**LOC772071 – ENTH domain-containing protein in Gallus gallus [A0A1D5P5X7]**

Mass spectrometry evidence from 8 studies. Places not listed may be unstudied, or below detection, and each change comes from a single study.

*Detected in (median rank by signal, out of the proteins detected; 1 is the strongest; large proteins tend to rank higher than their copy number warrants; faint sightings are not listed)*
- chondrogenic micromass culture — #920 of 5900 (1 study)
- embryonic fibroblasts — #660 of 2300 (1 study)
- bursa of Fabricius (Gallus gallus with Reticuloendotheliosis virus) — #1100 of 5600 (1 study)
- midbrain — #1200 of 5800 (1 study)
- liver — #1200 of 5300 (1 study)
- brain — #1300 of 6300 (1 study)
- DT40 cells — #2400 of 5100 (2 studies, 2100 to 2800)

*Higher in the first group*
- day 15 vs day 1 of chondrogenic culture [chondrogenic micromass cultures from chicken embryonic limb bud chondroprogenitor cells]: 1.7× (n=3)
- day 6 vs day 1 of chondrogenic culture [chondrogenic micromass cultures from chicken embryonic limb bud chondroprogenitor cells]: 2.8× (n=3)